Title: GLYMA_07G211100 – Abhydrolase_3 domain-containing protein in Glycine max [I1KLY3]

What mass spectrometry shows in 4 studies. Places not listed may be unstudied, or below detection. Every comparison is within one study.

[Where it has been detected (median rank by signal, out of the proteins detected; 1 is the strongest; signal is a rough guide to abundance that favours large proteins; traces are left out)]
- leaf (Glycine max with Tetranychus urticae) [rank 460 of 840 (1 study)]
- leaf [rank 760 of 1900 (3 studies, 540 to 760)]
- root [rank 3900 of 5500 (1 study)]